Title: Mus musculus Ramp2 (Receptor activity-modifying protein 2)

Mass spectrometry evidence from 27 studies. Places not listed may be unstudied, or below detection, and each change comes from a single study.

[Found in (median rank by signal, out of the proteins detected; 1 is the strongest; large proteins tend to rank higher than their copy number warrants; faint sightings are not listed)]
liver-recruited macrophages	#1400 of 4600 (1 study)
lung	#1700 of 5700 (13 studies, middle half 1100 to 2500)
right ventricle	#2200 of 4900 (1 study)
kidney glomerulus	#3100 of 8800 (1 study)
brain endothelial cells	#3000 of 5500 (1 study)
lung tumor	#3000 of 5500 (1 study)
glomerulus	#3500 of 7400 (2 studies, 1700 to 5300)
liver sinusoidal endothelial cells	#3700 of 6500 (1 study)
glomeruli	#6800 of 9700 (1 study)

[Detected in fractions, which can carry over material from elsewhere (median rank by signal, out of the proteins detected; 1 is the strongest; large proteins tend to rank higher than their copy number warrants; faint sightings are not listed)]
lung, nuclear extract	#920 of 7400 (1 study)
lung, extracellular vesicles	#680 of 2600 (1 study)

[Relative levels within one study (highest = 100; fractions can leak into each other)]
lung 100

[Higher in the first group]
Compound 27 Elovl1 inhibitor (7 days) vs vehicle — membrane fraction of bone marrow cells from INR leukemic mice co-cultured with bone marrow endothelial cells — 2.5x (n=3)

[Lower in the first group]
medium from Atg7 knockout adipocytes vs medium from wild type adipocytes, both on high-fat diet — medium conditioned for 24 h by gonadal white adipose tissue adipocytes from high-fat-diet-fed mice — 1.8x (n=4)
4 weeks vs 1 week of age — kidney of C57BL/6J mice — 1.6x (n=10)
bleomycin vs saline, in Vcan heterozygous mice — lung tissue of mice — 2.1x (n=3)
bleomycin (21 days) vs PBS, in wild type — lung of adult C57BL/6J mice — 1.5x (n=3)
24 h 2D culture of primary hepatocytes vs whole liver — primary hepatocytes isolated from liver of adult male C57BL/6NTac mice and 2D-cultured vs liver of adult male C57BL/6NTac mice — quantified only in Liver (n=8)

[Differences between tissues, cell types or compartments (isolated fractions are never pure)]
lung vs kidney — Mus musculus — quantified only in lung (n=3)
lung vs liver, ZT7 — Mus musculus nuclear extract — quantified only in Lung ZT7 (n=3)
lung vs liver, ZT10 — Mus musculus nuclear extract — quantified only in Lung ZT10 (n=3)